**Caenorhabditis elegans eif-3.H – Eukaryotic translation initiation factor 3 subunit H**

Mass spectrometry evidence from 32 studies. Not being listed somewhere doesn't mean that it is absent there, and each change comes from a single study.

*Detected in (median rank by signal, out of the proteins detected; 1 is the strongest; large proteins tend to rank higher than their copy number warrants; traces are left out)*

• whole animal; no. 410 of 4700 (4 studies, 300 to 960)
• gonad; no. 340 of 2500 (1 study)
• young adult; no. 530 of 4900 (3 studies, 270 to 680)
• adult worm; no. 370 of 2100 (1 study)
• L4 larva; no. 550 of 3800 (2 studies, 510 to 590)
• whole organism; no. 640 of 4100 (6 studies, 420 to 1100)
• whole body; no. 720 of 5100 (9 studies, middle half 590 to 720)
• larva; no. 590 of 3300 (1 study)
• germline; no. 340 of 720 (1 study)
• embryo; no. 600 of 1900 (1 study)
• intestine; no. 710 of 2100 (1 study)
• gravid adult; no. 980 of 3400 (1 study)
• dauer larva; no. 1000 of 3100 (1 study)

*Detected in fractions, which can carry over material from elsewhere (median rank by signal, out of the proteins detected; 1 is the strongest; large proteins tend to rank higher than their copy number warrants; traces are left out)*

• L4 larva, mitochondria; no. 280 of 5900 (1 study)
• whole-animal lysate, insoluble fraction; no. 350 of 2700 (1 study)
• whole-animal lysate, soluble fraction; no. 820 of 4000 (1 study)
• whole animal, insoluble fraction; no. 980 of 3900 (1 study)

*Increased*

• L3 larvae (exiting dauer) vs dauer larvae — whole daf-2(e1370) mutant Caenorhabditis elegans larvae — 2.7x (n=3)

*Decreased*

• adult day 5 vs adult day 1 — single whole adult Caenorhabditis elegans worms — 1.7x (n=11)
• day 6 vs day 0, wild type — insoluble protein aggregates from Caenorhabditis elegans — 1.6x (n=3)

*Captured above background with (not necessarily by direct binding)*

• TurboID::NPP-14 pull-down vs TurboID::PIE-1 3'UTR control — TurboID proximity-labelling pull-downs from adult Caenorhabditis elegans — 2.2x (n=3)

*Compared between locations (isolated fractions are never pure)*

• gonad vs intestine, single-worm tissue — Caenorhabditis elegans — 2.4x higher (n=6)
• gonad vs intestine — Caenorhabditis elegans — 2.5x higher (n=3)